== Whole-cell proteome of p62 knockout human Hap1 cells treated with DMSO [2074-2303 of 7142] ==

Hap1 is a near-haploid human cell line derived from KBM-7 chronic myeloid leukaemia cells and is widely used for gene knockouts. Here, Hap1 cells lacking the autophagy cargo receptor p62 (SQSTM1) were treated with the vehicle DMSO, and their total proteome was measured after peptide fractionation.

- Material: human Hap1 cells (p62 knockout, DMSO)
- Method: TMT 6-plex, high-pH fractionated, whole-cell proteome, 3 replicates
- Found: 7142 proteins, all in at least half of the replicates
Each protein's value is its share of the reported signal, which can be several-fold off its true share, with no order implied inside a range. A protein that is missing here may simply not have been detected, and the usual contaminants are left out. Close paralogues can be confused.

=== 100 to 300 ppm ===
Protein AATF (AATF); Peroxisomal acyl-coenzyme A oxidase 1 (ACOX1); Arf-GAP domain and FG repeat-containing protein 1 (AGFG1); MICOS complex subunit MIC27 (APOOL); Serine/threonine-protein kinase A-Raf (ARAF); ADP-ribosylation factor 6 (ARF6); Protein ARK2N (ARK2N); Set1/Ash2 histone methyltransferase complex subunit ASH2 (ASH2L); Outer mitochondrial transmembrane helix translocase (ATAD1); Sodium/potassium-transporting ATPase subunit alpha-3 (ATP1A3); ATP synthase F(0) complex subunit g, mitochondrial (ATP5MG); V-type proton ATPase subunit G 1 (ATP6V1G1); Copper-transporting ATPase 1 (ATP7A).
Attractin (ATRN); Lipid droplet-regulating VLDL assembly factor AUP1 (AUP1); Basal cell adhesion molecule (BCAM); Vesicle transport protein SEC20 (BNIP1); Bystin (BYSL); C1GALT1-specific chaperone 1 (C1GALT1C1); Calmodulin-regulated spectrin-associated protein 2 (CAMSAP2); F-actin-uncapping protein LRRC16A (CARMIL1); Coiled-coil domain-containing protein 134 (CCDC134); Coiled-coil domain-containing protein 22 (CCDC22); Coiled-coil domain-containing protein 50 (CCDC50); Vacuolar fusion protein CCZ1 homolog B (CCZ1B/CCZ1); Cell division cycle protein 20 homolog (CDC20).
Cell division cycle protein 23 homolog (CDC23); Cyclin-dependent kinase 11B (CDK11B); Centrosomal protein of 41 kDa (CEP41); Ceramide transfer protein (CERT1); Cilia- and flagella-associated protein 298 (CFAP298); Chromodomain-helicase-DNA-binding protein 1 (CHD1); Charged multivesicular body protein 5 (CHMP5); Coatomer subunit epsilon (COPE); Copine-8 (CPNE8); Cellular retinoic acid-binding protein 1 (CRABP1); Coxsackievirus and adenovirus receptor (CXADR); CYFIP-related Rac1 interactor B (CYRIB); DDB1- and CUL4-associated factor 7 (DCAF7).
D-dopachrome decarboxylase (DDT/DDTL); ATP-dependent RNA helicase DDX39A (DDX39A); Probable ATP-dependent RNA helicase DDX41 (DDX41); ATP-dependent RNA helicase DDX55 (DDX55); ATP-dependent DNA/RNA helicase DHX36 (DHX36); Divergent protein kinase domain 2A (DIPK2A); Disks large homolog 3 (DLG3); DnaJ homolog subfamily B member 12 (DNAJB12); DnaJ homolog subfamily B member 14 (DNAJB14); Protein C-mannosyl-transferase DPY19L1 (DPY19L1); Dihydropyrimidinase-related protein 4 (DPYSL4); Translation initiation factor eIF2B subunit epsilon (EIF2B5); ELMO domain-containing protein 2 (ELMOD2).
ER membrane protein complex subunit 3 (EMC3); Endoplasmic reticulum-Golgi intermediate compartment protein 1 (ERGIC1); Erlin-1 (ERLIN1); Splicing factor ESS-2 homolog (ESS2); Exocyst complex component 6 (EXOC6); Exocyst complex component 7 (EXOC7); Nuclease EXOG, mitochondrial (EXOG); Exosome complex component RRP45 (EXOSC9); Exostosin-2 (EXT2); Junctional adhesion molecule A (F11R); Protein FAM114A2 (FAM114A2); Protocadherin Fat 1 (FAT1); Cyclin-G-associated kinase (GAK).
N-acetylgalactosaminyltransferase 7 (GALNT7); Guanidinoacetate N-methyltransferase (GAMT); Gamma-glutamyl hydrolase (GGH); PDZ domain-containing protein GIPC1 (GIPC1); Guanine nucleotide-binding protein G(q) subunit alpha (GNAQ); N-acetylglucosamine-6-sulfatase (GNS); Golgi-associated PDZ and coiled-coil motif-containing protein (GOPC); Glycerol-3-phosphate acyltransferase 3 (GPAT3); G-protein coupled receptor-associated sorting protein 2 (GPRASP2); G protein-regulated inducer of neurite outgrowth 1 (GPRIN1); General transcription factor 3C polypeptide 3 (GTF3C3); General transcription factor 3C polypeptide 5 (GTF3C5); Histone H3-7 (H3-7).
Beta-hexosaminidase subunit beta (HEXB); 3-hydroxyisobutyryl-CoA hydrolase, mitochondrial (HIBCH); HLA class I histocompatibility antigen, B alpha chain (HLA-B); Protein Hook homolog 3 (HOOK3); Heparan sulfate 2-O-sulfotransferase 1 (HS2ST1); Hydroxysteroid dehydrogenase-like protein 2 (HSDL2); Hsp70-binding protein 1 (HSPBP1); Immunoglobulin-binding protein 1 (IGBP1); Scaffold protein ILK (ILK); Integrator complex subunit 1 (INTS1); Intersectin-1 (ITSN1); Dyslexia-associated protein KIAA0319-like protein (KIAA0319L); Kinesin-like protein KIF21A (KIF21A).
Kinesin-like protein KIF22 (KIF22); DNA/RNA-binding protein KIN17 (KIN); Small kinetochore-associated protein (KNSTRN); Kinetochore-associated protein 1 (KNTC1); Kynurenine--oxoglutarate transaminase 3 (KYAT3); LIM and senescent cell antigen-like-containing domain protein 1 (LIMS1); VIP36-like protein (LMAN2L); Leucine zipper transcription factor-like protein 1 (LZTFL1); Melanoma-associated antigen D1 (MAGED1); Protein MAK16 homolog (MAK16); Microtubule-associated protein 1S (MAP1S); Ensconsin (MAP7); Mitogen-activated protein kinase 14 (MAPK14).
Muscleblind-like protein 1 (MBNL1); Cell surface glycoprotein MUC18 (MCAM); Germinal-center associated nuclear protein (MCM3AP); Midkine (MDK); eEF1A lysine and N-terminal methyltransferase (METTL13); Mitofusin-2 (MFN2); Mitochondrial genome maintenance exonuclease 1 (MGME1); DNA mismatch repair protein Mlh1 (MLH1); ER membrane protein complex subunit 5 (MMGT1); Large ribosomal subunit protein uL3m (MRPL3); Ribosome-recycling factor, mitochondrial (MRRF); S-methyl-5'-thioadenosine phosphorylase (MTAP); Poly(A) RNA polymerase, mitochondrial (MTPAP).
Myotrophin (MTPN); Mitochondrial ubiquitin ligase activator of NFKB 1 (MUL1); NADH dehydrogenase [ubiquinone] 1 alpha subcomplex assembly factor 4 (NDUFAF4); Serine/threonine-protein kinase Nek9 (NEK9); NFU1 iron-sulfur cluster scaffold homolog, mitochondrial (NFU1); Protein Niban 2 (NIBAN2); Nucleolar protein 10 (NOL10); Polynucleotide 5'-hydroxyl-kinase NOL9 (NOL9); Neuroplastin (NPTN); GTPase NRas (NRAS); Nuclear pore complex protein Nup85 (NUP85); Inositol polyphosphate 5-phosphatase OCRL (OCRL); Serine/threonine-protein kinase PAK 1 (PAK1).
p21-activated protein kinase-interacting protein 1 (PAK1IP1); Paralemmin-1 (PALM); Lymphokine-activated killer T-cell-originated protein kinase (PBK); Peroxisomal membrane protein PEX14 (PEX14); Prefoldin subunit 6 (PFDN6); ATP-dependent 6-phosphofructokinase, liver type (PFKL); 14 kDa phosphohistidine phosphatase (PHPT1); Cytosolic phospholipase A2 (PLA2G4A); Phosphomannomutase 2 (PMM2); DNA-directed RNA polymerase I subunit RPA2 (POLR1B); DNA-directed RNA polymerase I subunit RPA49 (POLR1E); DNA-directed RNA polymerase II subunit RPB3 (POLR2C); Peptidyl-prolyl cis-trans isomerase-like 1 (PPIL1).
Protein phosphatase 1 regulatory subunit 7 (PPP1R7); Nuclear inhibitor of protein phosphatase 1 (PPP1R8); Serine/threonine-protein phosphatase 2A 65 kDa regulatory subunit A beta isoform (PPP2R1B); Palmitoyl-protein thioesterase 1 (PPT1); Peroxiredoxin-5, mitochondrial (PRDX5); DNA primase small subunit (PRIM1); DNA primase large subunit (PRIM2); Interferon-inducible double-stranded RNA-dependent protein kinase activator A (PRKRA); Pre-mRNA-splicing factor 38B (PRPF38B); Proteasome subunit beta type-1 (PSMB1); Proteasome activator complex subunit 2 (PSME2); Proteasome assembly chaperone 1 (PSMG1); Proteasome assembly chaperone 2 (PSMG2).
Pentatricopeptide repeat-containing protein 1, mitochondrial (PTCD1); Tyrosine-protein phosphatase non-receptor type 23 (PTPN23); Tyrosine-protein phosphatase non-receptor type 9 (PTPN9); KH domain-containing RNA-binding protein QKI (QKI); Transcriptional regulator QRICH1 (QRICH1); Ras-related protein Rab-6A (RAB6A); Rab-like protein 6 (RABL6); RalA-binding protein 1 (RALBP1); Retinoblastoma-binding protein 5 (RBBP5); RNA-binding protein 15 (RBM15); Protein RER1 (RER1); Mitochondrial Rho GTPase 2 (RHOT2); Receptor-interacting serine/threonine-protein kinase 1 (RIPK1).
Protein XRP2 (RP2); Large ribosomal subunit protein eL22 (RPL22); RRP15-like protein (RRP15); Protein SAAL1 (SAAL1); Lysosome membrane protein 2 (SCARB2); Scavenger receptor class F member 2 (SCARF2); Stearoyl-CoA desaturase (SCD); Sec1 family domain-containing protein 1 (SCFD1); Protein transport protein Sec23B (SEC23B); Protein sel-1 homolog 1 (SEL1L); Splicing factor 3B subunit 5 (SF3B5); SHC SH2 domain-binding protein 1 (SHCBP1); Long-chain fatty acid transport protein 2 (SLC27A2).
Adenosine 3'-phospho 5'-phosphosulfate transporter 1 (SLC35B2); Zinc transporter ZIP10 (SLC39A10); Stromal membrane-associated protein 1 (SMAP1); SWI/SNF-related matrix-associated actin-dependent regulator of chromatin subfamily A containing DEAD/H box 1 (SMARCAD1); SWI/SNF-related matrix-associated actin-dependent regulator of chromatin subfamily B member 1 (SMARCB1); Telomerase-binding protein EST1A (SMG6); Sorting nexin-12 (SNX12); Transcription factor SOX-5 (SOX5); Protein Spindly (SPDL1); Msx2-interacting protein (SPEN); Serine palmitoyltransferase 1 (SPTLC1); Serine/arginine repetitive matrix protein 1 (SRRM1); Serine/arginine-rich splicing factor 2 (SRSF2).
Serine/arginine-rich splicing factor 4 (SRSF4); Signal transducing adapter molecule 1 (STAM); Signal transducer and activator of transcription 3 (STAT3); Double-stranded RNA-binding protein Staufen homolog 2 (STAU2); STING ER exit protein (STEEP1); Stromal interaction molecule 1 (STIM1); Syntaxin-binding protein 1 (STXBP1); ATP-dependent RNA helicase SUPV3L1, mitochondrial (SUPV3L1); Phosphatidate cytidylyltransferase, mitochondrial (TAMM41); Antigen peptide transporter 1 (TAP1); Trans-Golgi network integral membrane protein 2 (TGOLN2); Transmembrane emp24 domain-containing protein 5 (TMED5); Transmembrane emp24 domain-containing protein 7 (TMED7/TICAM2).
Putative divalent cation/proton antiporter TMEM165 (TMEM165); Tensin-3 (TNS3); Zinc finger transcription factor Trps1 (TRPS1); Translin (TSN); Tetratricopeptide repeat protein 19, mitochondrial (TTC19); Ubiquitin-like domain-containing CTD phosphatase 1 (UBLCP1); Ubiquitin carboxyl-terminal hydrolase isozyme L3 (UCHL3); Regulator of nonsense transcripts 2 (UPF2); U3 small nucleolar RNA-associated protein 25 homolog (UTP25); Vezatin (VEZT); Protein virilizer homolog (VIRMA); Vacuolar protein sorting-associated protein 45 (VPS45); WASH complex subunit 4 (WASHC4).
WD repeat-containing protein 11 (WDR11); Exportin-4 (XPO4); 5'-3' exoribonuclease 1 (XRN1); YTH domain-containing protein 1 (YTHDC1); Zinc finger and BTB domain-containing protein 10 (ZBTB10); Zinc finger CCCH domain-containing protein 14 (ZC3H14); Zinc finger MYM-type protein 4 (ZMYM4); BUB3-interacting and GLEBS motif-containing protein ZNF207 (ZNF207); Zinc finger protein ZPR1 (ZPR1).